**Proteome of bovine (Bos taurus) blastocysts (1 to 283 of 1985)**

Pools of four top-grade cattle blastocysts were analysed whole. The blastocyst has an outer epithelial layer, the trophectoderm, around a fluid-filled cavity and an inner cell mass. The study compared embryos grown in donor cows with embryos produced in vitro, but these pools are not labelled with their origin.

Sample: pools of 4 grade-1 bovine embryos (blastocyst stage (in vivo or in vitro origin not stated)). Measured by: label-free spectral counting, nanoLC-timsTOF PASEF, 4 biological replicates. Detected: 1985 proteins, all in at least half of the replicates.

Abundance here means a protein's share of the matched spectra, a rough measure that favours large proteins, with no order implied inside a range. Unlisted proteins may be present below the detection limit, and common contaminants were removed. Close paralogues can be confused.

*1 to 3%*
{"Gene": "AHNAK", "Protein name": "AHNAK nucleoprotein"}
{"Gene": "FLNB", "Protein name": "Filamin B"}
{"Gene": "KRT8", "Protein name": "Keratin, type II cytoskeletal 8"}
{"Gene": "MVP", "Protein name": "Major vault protein"}
{"Gene": "MYH9", "Protein name": "Myosin heavy chain 9"}
{"Gene": "ZP4", "Protein name": "Zona pellucida sperm-binding protein 4"}

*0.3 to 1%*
{"Gene": "ACTB", "Protein name": "Actin, cytoplasmic 1"}
{"Gene": "ACTG1", "Protein name": "Actin, cytoplasmic 2"}
{"Gene": "ACTN4", "Protein name": "Alpha-actinin-4"}
{"Gene": "ANXA2", "Protein name": "Annexin A2"}
{"Gene": "ANXA6", "Protein name": "Annexin A6"}
{"Gene": "ATP1A1", "Protein name": "Sodium/potassium-transporting ATPase subunit alpha-1"}
{"Gene": "ATP5F1A", "Protein name": "ATP synthase subunit alpha"}
{"Gene": "ATP5F1B", "Protein name": "ATP synthase F(1) complex catalytic subunit beta, mitochondrial"}
{"Gene": "C3", "Protein name": "Complement C3"}
{"Gene": "CTNNA1", "Protein name": "Catenin alpha-1"}
{"Gene": "DSP", "Protein name": "Desmoplakin"}
{"Gene": "DYNC1H1", "Protein name": "Dynein cytoplasmic 1 heavy chain 1"}
{"Gene": "EEF1A1", "Protein name": "Elongation factor 1-alpha 1"}
{"Gene": "EPPK1", "Protein name": "Uncharacterized protein"}
{"Gene": "EZR", "Protein name": "Ezrin"}
{"Gene": "FN1", "Protein name": "Fibronectin"}
{"Gene": "HADHA", "Protein name": "Enoyl-CoA hydratase"}
{"Gene": "HSP90B1", "Protein name": "Endoplasmin"}
{"Gene": "HSPA5", "Protein name": "Endoplasmic reticulum chaperone BiP"}
{"Gene": "HSPA8", "Protein name": "Heat shock cognate 71 kDa protein"}
{"Gene": "HSPA9", "Protein name": "Stress-70 protein, mitochondrial"}
{"Gene": "HSPB1", "Protein name": "Heat shock protein beta-1"}
{"Gene": "HSPD1", "Protein name": "60 kDa chaperonin"}
{"Gene": "HYOU1", "Protein name": "Hypoxia up-regulated 1"}
{"Gene": "KRT18", "Protein name": "Keratin 18"}
{"Gene": "LOC528262", "Protein name": "Alkaline phosphatase"}
{"Gene": "LRP2", "Protein name": "LDL receptor related protein 2"}
{"Gene": "MFGE8", "Protein name": "Lactadherin"}
{"Gene": "MYH10", "Protein name": "Myosin-10"}
{"Gene": "NLRP5", "Protein name": "NACHT, LRR and PYD domains-containing protein 5"}
{"Gene": "NLRP8", "Protein name": "NLR family pyrin domain containing 8"}
{"Gene": "OPA1", "Protein name": "Dynamin-like 120 kDa protein, form S1"}
{"Gene": "PDIA3", "Protein name": "Protein disulfide-isomerase A3"}
{"Gene": "ZP2", "Protein name": "Zona pellucida sperm-binding protein 2"}
{"Gene": "ZP3", "Protein name": "Zona pellucida sperm-binding protein 3"}

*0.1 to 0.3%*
{"Gene": "A0A3Q1MBN5", "Protein": "Histone H2B"}
{"Gene": "ABCB1", "Protein": "Uncharacterized protein"}
{"Gene": "ACAA2", "Protein": "3-ketoacyl-CoA thiolase, mitochondrial"}
{"Gene": "ACAT1", "Protein": "Acetyl-CoA acetyltransferase, mitochondrial"}
{"Gene": "ACCSL", "Protein": "Aminotran_1_2 domain-containing protein"}
{"Gene": "ACO2", "Protein": "Aconitate hydratase, mitochondrial"}
{"Gene": "ACTN1", "Protein": "Alpha-actinin-1"}
{"Gene": "AKAP12", "Protein": "A-kinase anchoring protein 12"}
{"Gene": "AKR1B1", "Protein": "Aldo-keto reductase family 1 member B1"}
{"Gene": "ALDH2", "Protein": "Aldehyde dehydrogenase, mitochondrial"}
{"Gene": "ALDH7A1", "Protein": "Alpha-aminoadipic semialdehyde dehydrogenase"}
{"Gene": "ANXA1", "Protein": "Annexin A1"}
{"Gene": "ANXA5", "Protein": "Annexin"}
{"Gene": "ATP2A2", "Protein": "Calcium-transporting ATPase"}
{"Gene": "BASP1", "Protein": "Brain acid soluble protein 1"}
{"Gene": "C1QBP", "Protein": "Complement component 1 Q subcomponent-binding protein, mitochondrial"}
{"Gene": "CAND1", "Protein": "Cullin-associated NEDD8-dissociated protein 1"}
{"Gene": "CANX", "Protein": "Calnexin"}
{"Gene": "CCT2", "Protein": "T-complex protein 1 subunit beta"}
{"Gene": "CCT3", "Protein": "T-complex protein 1 subunit gamma"}
{"Gene": "CCT4", "Protein": "T-complex protein 1 subunit delta"}
{"Gene": "CCT6A", "Protein": "T-complex protein 1 subunit zeta"}
{"Gene": "CCT7", "Protein": "T-complex protein 1 subunit eta"}
{"Gene": "CCT8", "Protein": "T-complex protein 1 subunit theta"}
{"Gene": "CGN", "Protein": "Cingulin"}
{"Gene": "CKAP5", "Protein": "Cytoskeleton associated protein 5"}
{"Gene": "CKB", "Protein": "Creatine kinase B-type"}
{"Gene": "CLIP1", "Protein": "CAP-Gly domain containing linker protein 1"}
{"Gene": "CLTC", "Protein": "Clathrin heavy chain 1"}
{"Gene": "CLU", "Protein": "Clusterin"}
{"Gene": "COPA", "Protein": "Coatomer subunit alpha"}
{"Gene": "CS", "Protein": "Citrate synthase, mitochondrial"}
{"Gene": "CTNND1", "Protein": "Catenin delta 1"}
{"Gene": "DDX17", "Protein": "RNA helicase"}
{"Gene": "DDX21", "Protein": "RNA helicase"}
{"Gene": "DDX3X", "Protein": "RNA helicase"}
{"Gene": "DDX5", "Protein": "DEAD box protein 5"}
{"Gene": "DHX9", "Protein": "ATP-dependent RNA helicase A"}
{"Gene": "DLD", "Protein": "Dihydrolipoyl dehydrogenase, mitochondrial"}
{"Gene": "DLST", "Protein": "Dihydrolipoyllysine-residue succinyltransferase component of 2-oxoglutarate dehydrogenase complex, mitochondrial"}
{"Gene": "E1BCL3", "Protein": "Nucleophosmin"}
{"Gene": "EEA1", "Protein": "Early endosome antigen 1"}
{"Gene": "EEF1D", "Protein": "Elongation factor 1-delta"}
{"Gene": "EEF2", "Protein": "Elongation factor 2"}
{"Gene": "EIF3A", "Protein": "Eukaryotic translation initiation factor 3 subunit A"}
{"Gene": "EIF4A1", "Protein": "Eukaryotic initiation factor 4A-I"}
{"Gene": "EIF4G1", "Protein": "Eukaryotic translation initiation factor 4 gamma 1"}
{"Gene": "ENPEP", "Protein": "Aminopeptidase"}
{"Gene": "EPB41L2", "Protein": "Erythrocyte membrane protein band 4.1 like 2"}
{"Gene": "EPRS1", "Protein": "Glutamyl-tRNA synthetase"}
{"Gene": "ESYT1", "Protein": "Extended synaptotagmin 1"}
{"Gene": "ETFA", "Protein": "Electron transfer flavoprotein subunit alpha"}
{"Gene": "FASN", "Protein": "3-hydroxyacyl-[acyl-carrier-protein] dehydratase"}
{"Gene": "FH", "Protein": "Fumarate hydratase, mitochondrial"}
{"Gene": "FLNA", "Protein": "Filamin A"}
{"Gene": "FLNC", "Protein": "Filamin C"}
{"Gene": "G3BP1", "Protein": "Ras GTPase-activating protein-binding protein 1"}
{"Gene": "GANAB", "Protein": "Glucosidase II alpha subunit"}
{"Gene": "GAPDH", "Protein": "Glyceraldehyde-3-phosphate dehydrogenase"}
{"Gene": "GLUD1", "Protein": "Glutamate dehydrogenase 1, mitochondrial"}
{"Gene": "GOLGB1", "Protein": "Golgin B1"}
{"Gene": "GSTM3", "Protein": "Glutathione S-transferase"}
{"Gene": "H2AC20", "Protein": "Histone H2A type 2-C"}
{"Gene": "H4C9", "Protein": "Histone H4"}
{"Gene": "HADHB", "Protein": "Trifunctional enzyme subunit beta, mitochondrial"}
{"Gene": "HDLBP", "Protein": "High density lipoprotein binding protein"}
{"Gene": "HIBADH", "Protein": "3-hydroxyisobutyrate dehydrogenase, mitochondrial"}
{"Gene": "HNRNPA2B1", "Protein": "Heterogeneous nuclear ribonucleoproteins A2/B1"}
{"Gene": "HNRNPH1", "Protein": "Heterogeneous nuclear ribonucleoprotein H1"}
{"Gene": "HNRNPK", "Protein": "Heterogeneous nuclear ribonucleoprotein K"}
{"Gene": "HNRNPL", "Protein": "Heterogeneous nuclear ribonucleoprotein L"}
{"Gene": "HNRNPM", "Protein": "Heterogeneous nuclear ribonucleoprotein M"}
{"Gene": "HNRNPU", "Protein": "Heterogeneous nuclear ribonucleoprotein U"}
{"Gene": "HNRPC", "Protein": "Heterogeneous nuclear ribonucleoprotein C (C1/C2)"}
{"Gene": "HSD17B10", "Protein": "3-hydroxyacyl-CoA dehydrogenase type-2"}
{"Gene": "HSP90AA1", "Protein": "Heat shock protein HSP 90-alpha"}
{"Gene": "HSP90AB1", "Protein": "Heat shock protein HSP 90-beta"}
{"Gene": "HSPA1B", "Protein": "Heat shock 70 kDa protein 1B"}
{"Gene": "HSPA2", "Protein": "Heat shock 70kDa protein 1A"}
{"Gene": "HSPA4", "Protein": "Heat shock 70 kDa protein 4"}
{"Gene": "IDH3A", "Protein": "Isocitrate dehydrogenase"}
{"Gene": "IGF2BP1", "Protein": "IGF-II mRNA-binding protein 1"}
{"Gene": "ILF3", "Protein": "Interleukin enhancer binding factor 3"}
{"Gene": "IMMT", "Protein": "MICOS complex subunit MIC60"}
{"Gene": "IQGAP1", "Protein": "IQ motif containing GTPase activating protein 1"}
{"Gene": "IQGAP2", "Protein": "IQ motif containing GTPase activating protein 2"}
{"Gene": "ITGA6", "Protein": "Integrin subunit alpha 6"}
{"Gene": "ITGB1", "Protein": "Integrin beta-1"}
{"Gene": "JUP", "Protein": "Junction plakoglobin"}
{"Gene": "KIF23", "Protein": "Kinesin family member 23"}
{"Gene": "KPNB1", "Protein": "Karyopherin subunit beta 1"}
{"Gene": "KRT19", "Protein": "Keratin, type I cytoskeletal 19"}
{"Gene": "KTN1", "Protein": "Kinectin 1"}
{"Gene": "LETM1", "Protein": "Mitochondrial proton/calcium exchanger protein"}
{"Gene": "LGALS3", "Protein": "Galectin"}
{"Gene": "LIG1", "Protein": "DNA ligase"}
{"Gene": "LMNA", "Protein": "Lamin A/C"}
{"Gene": "LMNB1", "Protein": "Lamin B1"}
{"Gene": "LOC100301263", "Protein": "NACHT domain-containing protein"}
{"Gene": "LOC516378", "Protein": "Alkaline phosphatase"}
{"Gene": "LOC615989", "Protein": "Protein FAM151A"}
{"Gene": "LONP1", "Protein": "Lon protease homolog, mitochondrial"}
{"Gene": "LRPPRC", "Protein": "Leucine rich pentatricopeptide repeat containing"}
{"Gene": "MACF1", "Protein": "Microtubule actin crosslinking factor 1"}
{"Gene": "MAP4", "Protein": "Microtubule-associated protein 4"}
{"Gene": "MATR3", "Protein": "Uncharacterized protein"}
{"Gene": "MDH2", "Protein": "Malate dehydrogenase, mitochondrial"}
{"Gene": "MSN", "Protein": "Moesin"}
{"Gene": "MTHFD1", "Protein": "C-1-tetrahydrofolate synthase, cytoplasmic"}
{"Gene": "MTHFD1L", "Protein": "Monofunctional C1-tetrahydrofolate synthase, mitochondrial"}
{"Gene": "MYBBP1A", "Protein": "MYB binding protein 1a"}
{"Gene": "MYL6", "Protein": "Myosin light polypeptide 6"}
{"Gene": "MYO1B", "Protein": "MYO1B protein"}
{"Gene": "MYO1C", "Protein": "Unconventional myosin-Ic"}
{"Gene": "NADK2", "Protein": "NAD kinase 2, mitochondrial"}
{"Gene": "NASP", "Protein": "Nuclear autoantigenic sperm protein"}
{"Gene": "NCL", "Protein": "Nucleolin"}
{"Gene": "NDUFS1", "Protein": "NADH-ubiquinone oxidoreductase 75 kDa subunit, mitochondrial"}
{"Gene": "NHERF1", "Protein": "Na(+)/H(+) exchange regulatory cofactor NHE-RF1"}
{"Gene": "NLRP13", "Protein": "NLR family pyrin domain containing 13"}
{"Gene": "NLRP14", "Protein": "NLR family pyrin domain containing 14"}
{"Gene": "NLRP9", "Protein": "NACHT, LRR and PYD domains-containing protein 9"}
{"Gene": "NOP56", "Protein": "Nucleolar protein 56"}
{"Gene": "NSF", "Protein": "Vesicle-fusing ATPase"}
{"Gene": "OGDH", "Protein": "2-oxoglutarate dehydrogenase complex component E1"}
{"Gene": "OVGP1", "Protein": "Oviduct-specific glycoprotein"}
{"Gene": "P4HB", "Protein": "Protein disulfide-isomerase"}
{"Gene": "PABPC1", "Protein": "Polyadenylate-binding protein 1"}
{"Gene": "PADI6", "Protein": "Protein-arginine deiminase"}
{"Gene": "PARP1", "Protein": "Poly [ADP-ribose] polymerase"}
{"Gene": "PC", "Protein": "Pyruvate carboxylase, mitochondrial"}
{"Gene": "PDHB", "Protein": "Pyruvate dehydrogenase E1 component subunit beta, mitochondrial"}
{"Gene": "PDIA4", "Protein": "Protein disulfide-isomerase A4"}
{"Gene": "PDIA6", "Protein": "Protein disulfide isomerase family A member 6"}
{"Gene": "PHB1", "Protein": "Prohibitin 1"}
{"Gene": "PHB2", "Protein": "Prohibitin-2"}
{"Gene": "PKM", "Protein": "Pyruvate kinase"}
{"Gene": "PLEC", "Protein": "Plectin"}
{"Gene": "PLIN2", "Protein": "Perilipin-2"}
{"Gene": "PRDX1", "Protein": "Peroxiredoxin-1"}
{"Gene": "PRDX3", "Protein": "Thioredoxin-dependent peroxide reductase, mitochondrial"}
{"Gene": "PSMD11", "Protein": "26S proteasome non-ATPase regulatory subunit 11"}
{"Gene": "PTBP1", "Protein": "Polypyrimidine tract-binding protein 1"}
{"Gene": "PTGFRN", "Protein": "Prostaglandin F2 receptor inhibitor"}
{"Gene": "RAB11B", "Protein": "Ras-related protein Rab-11B"}
{"Gene": "RAB1A", "Protein": "RAB1A, member RAS oncogene family"}
{"Gene": "RPL17", "Protein": "Large ribosomal subunit protein uL22"}
{"Gene": "RPL3", "Protein": "Large ribosomal subunit protein uL3"}
{"Gene": "RPL6", "Protein": "Large ribosomal subunit protein eL6"}
{"Gene": "RPLP0", "Protein": "60S acidic ribosomal protein P0"}
{"Gene": "RPLP2", "Protein": "Large ribosomal subunit protein P2"}
{"Gene": "RPN1", "Protein": "Dolichyl-diphosphooligosaccharide--protein glycosyltransferase subunit 1"}
{"Gene": "RPS2", "Protein": "Small ribosomal subunit protein uS5"}
{"Gene": "RPS3", "Protein": "Small ribosomal subunit protein uS3"}
{"Gene": "RPS3A", "Protein": "Small ribosomal subunit protein eS1"}
{"Gene": "RRBP1", "Protein": "Ribosome binding protein 1"}
{"Gene": "SLC25A24", "Protein": "Mitochondrial adenyl nucleotide antiporter SLC25A24"}
{"Gene": "SLC25A6", "Protein": "ADP/ATP translocase 3"}
{"Gene": "SLC2A3", "Protein": "Solute carrier family 2, facilitated glucose transporter member 3"}
{"Gene": "SLC3A2", "Protein": "SLC3A2 protein"}
{"Gene": "SND1", "Protein": "Staphylococcal nuclease domain-containing protein 1"}
{"Gene": "SRSF1", "Protein": "Serine/arginine-rich splicing factor 1"}
{"Gene": "STIP1", "Protein": "Stress-induced-phosphoprotein 1"}
{"Gene": "STOML2", "Protein": "Stomatin (EPB72)-like 2"}
{"Gene": "SYNCRIP", "Protein": "Synaptotagmin binding cytoplasmic RNA interacting protein"}
{"Gene": "TCP1", "Protein": "CCT-alpha"}
{"Gene": "TLE6", "Protein": "TLE family member 6, subcortical maternal complex member"}
{"Gene": "TLL2", "Protein": "Metalloendopeptidase"}
{"Gene": "TOP2A", "Protein": "DNA topoisomerase 2"}
{"Gene": "TRIM28", "Protein": "Tripartite motif containing 28"}
{"Gene": "TUBA1C", "Protein": "Tubulin alpha-1C chain"}
{"Gene": "TUBB4B", "Protein": "Tubulin beta-4B chain"}
{"Gene": "TUFM", "Protein": "Elongation factor Tu, mitochondrial"}
{"Gene": "UBB/UBC/RPS27A/…", "Protein": "Polyubiquitin-B"}
{"Gene": "UHRF2", "Protein": "RING-type E3 ubiquitin transferase"}
{"Gene": "UQCRC1", "Protein": "Cytochrome b-c1 complex subunit 1, mitochondrial"}
{"Gene": "UQCRC2", "Protein": "Cytochrome b-c1 complex subunit 2, mitochondrial"}
{"Gene": "VCP", "Protein": "Transitional endoplasmic reticulum ATPase"}
{"Gene": "VDAC1", "Protein": "Non-selective voltage-gated ion channel VDAC1"}
{"Gene": "YWHAE", "Protein": "14-3-3 protein epsilon"}

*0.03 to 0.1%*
{"Gene": "A0A3Q1LR94", "Name": "Nucleoplasmin domain-containing protein"}
{"Gene": "ACAA1", "Name": "Acetyl-CoA acyltransferase 1"}
{"Gene": "ACSL3", "Name": "Acyl-CoA synthetase long chain family member 3"}
{"Gene": "AFG3L2", "Name": "Mitochondrial inner membrane m-AAA protease component AFG3L2"}
{"Gene": "AIFM1", "Name": "Apoptosis inducing factor mitochondria associated 1"}
{"Gene": "ALDOA", "Name": "Fructose-bisphosphate aldolase"}
{"Gene": "ANXA8", "Name": "Annexin A8"}
{"Gene": "ATP5PD", "Name": "ATP synthase peripheral stalk subunit d, mitochondrial"}
{"Gene": "ATP6V1B2", "Name": "V-type proton ATPase subunit B, brain isoform"}
{"Gene": "CALR", "Name": "Calreticulin"}
{"Gene": "CARS1", "Name": "Cysteinyl-tRNA synthetase"}
{"Gene": "CDH1", "Name": "Cadherin-1"}
{"Gene": "CKAP4", "Name": "Cytoskeleton associated protein 4"}
{"Gene": "COBLL1", "Name": "Cobl domain-containing protein"}
{"Gene": "CTNNB1", "Name": "Catenin beta-1"}
{"Gene": "DLAT", "Name": "Dihydrolipoyllysine-residue acetyltransferase component of pyruvate dehydrogenase complex"}
{"Gene": "DSG2", "Name": "Desmoglein 2"}
{"Gene": "EFTUD2", "Name": "116 kDa U5 small nuclear ribonucleoprotein component"}
{"Gene": "EHD1", "Name": "EH domain-containing protein 1"}
{"Gene": "ENSEMBL:ENSBTAP00000024462", "Name": "(Bos taurus) 47 kDa protein"}
{"Gene": "GOLGA4", "Name": "Golgin A4"}
{"Gene": "HIP1", "Name": "Huntingtin interacting protein 1"}
{"Gene": "HNRNPA1", "Name": "Heterogeneous nuclear ribonucleoprotein A1"}
{"Gene": "HNRNPH3", "Name": "Heterogeneous nuclear ribonucleoprotein H3"}
{"Gene": "HNRNPR", "Name": "Heterogeneous nuclear ribonucleoprotein R"}
{"Gene": "HSPH1", "Name": "Heat shock protein 105 kDa"}
{"Gene": "IARS2", "Name": "Isoleucyl-tRNA synthetase"}
{"Gene": "IGF2BP3", "Name": "Insulin like growth factor 2 mRNA binding protein 3"}
{"Gene": "ILF2", "Name": "Interleukin enhancer binding factor 2"}
{"Gene": "KHDC3L", "Name": "KH domain containing 3 like, subcortical maternal complex member"}
{"Gene": "KHSRP", "Name": "KH-type splicing regulatory protein"}
{"Gene": "KIF5B", "Name": "Kinesin-like protein"}
{"Gene": "LOC112445649", "Name": "Histone H4"}
{"Gene": "MCM3", "Name": "DNA replication licensing factor MCM3"}
{"Gene": "MOV10", "Name": "Putative helicase MOV-10"}
{"Gene": "MYL9", "Name": "Myosin regulatory light polypeptide 9"}
{"Gene": "NUMA1", "Name": "Nuclear mitotic apparatus protein 1"}
{"Gene": "PACSIN2", "Name": "Protein kinase C and casein kinase substrate in neurons 2"}
{"Gene": "PDCD6IP", "Name": "Programmed cell death 6 interacting protein"}
{"Gene": "PRDX4", "Name": "Peroxiredoxin-4"}
{"Gene": "PSMC2", "Name": "26S proteasome regulatory subunit 7"}
{"Gene": "PSMC3", "Name": "Proteasome 26S subunit, ATPase 3"}
{"Gene": "RAB5B", "Name": "RAB5B, member RAS oncogene family"}
{"Gene": "RPL10A", "Name": "Large ribosomal subunit protein uL1"}
{"Gene": "RPL4", "Name": "Large ribosomal subunit protein uL4"}
{"Gene": "RPL7", "Name": "Large ribosomal subunit protein uL30"}
{"Gene": "RPL9", "Name": "Large ribosomal subunit protein uL6"}
{"Gene": "RPN2", "Name": "Dolichyl-diphosphooligosaccharide--protein glycosyltransferase subunit 2"}
{"Gene": "RPS18", "Name": "Small ribosomal subunit protein uS13"}
{"Gene": "RPS8", "Name": "Small ribosomal subunit protein eS8"}
{"Gene": "RPSA", "Name": "Small ribosomal subunit protein uS2"}
{"Gene": "SERPINE2", "Name": "Serine protease inhibitor clade E member 2"}
{"Gene": "SHMT2", "Name": "Serine hydroxymethyltransferase, mitochondrial"}
{"Gene": "TIMM44", "Name": "Mitochondrial import inner membrane translocase subunit TIM44"}
{"Gene": "TRAP1", "Name": "Heat shock protein 75 kDa, mitochondrial"}
{"Gene": "UBA1", "Name": "Ubiquitin-like modifier-activating enzyme 1"}
{"Gene": "UHRF1", "Name": "E3 ubiquitin-protein ligase UHRF1"}
{"Gene": "VAPB", "Name": "Vesicle-associated membrane protein-associated protein B"}
{"Gene": "VDAC2", "Name": "Non-selective voltage-gated ion channel VDAC2"}
{"Gene": "VDAC3", "Name": "Non-selective voltage-gated ion channel VDAC3"}
{"Gene": "YBX1", "Name": "Y-box-binding protein 1"}
{"Gene": "YWHAZ", "Name": "14-3-3 protein zeta/delta"}

Keratins 8 and 18, desmoplakin, catenin alpha-1, ezrin and the Na+/K+-ATPase alpha-1 subunit reflect the trophectoderm epithelium, whose junctions and ion pumping drive cavity formation. Zona pellucida proteins are still detected, since the embryos had not hatched, and oocyte-derived NLRP5 and NLRP8 persist at lower rank.